HAPLN1, Hyaluronan and proteoglycan link protein 1 in Bos taurus

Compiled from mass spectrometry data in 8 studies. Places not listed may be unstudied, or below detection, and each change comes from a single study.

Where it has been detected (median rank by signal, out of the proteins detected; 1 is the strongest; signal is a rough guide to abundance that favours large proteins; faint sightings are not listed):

  cerebral cortex [rank 340 of 1200 (1 study)]
  blood serum [rank 230 of 400 (1 study)]
  rumen wall [rank 280 of 560 (1 study)]
  rumen epithelium [rank 1300 of 3000 (1 study)]
  arcuate nucleus [rank 2300 of 4300 (1 study)]

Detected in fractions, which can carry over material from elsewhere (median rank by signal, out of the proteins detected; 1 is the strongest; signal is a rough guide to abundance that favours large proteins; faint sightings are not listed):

  articular cartilage, culture medium [rank 16 of 470 (1 study)]
  ovarian cortex, decellularized extracellular matrix [rank 310 of 1900 (1 study)]
  bone, guanidine HCl extract [rank 190 of 620 (1 study)]

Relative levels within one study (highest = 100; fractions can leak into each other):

  ovarian cortex decellularized extracellular matrix 100, ovarian medulla decellularized extracellular matrix 25

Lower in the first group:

  dexamethasone vs untreated, in culture medium of knee articular cartilage explants from 1-2-week-old calves: 1.5x (n=3)

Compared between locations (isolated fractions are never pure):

  ovarian cortex vs ovarian medulla, in Bos taurus decellularized extracellular matrix: 4x higher (n=10)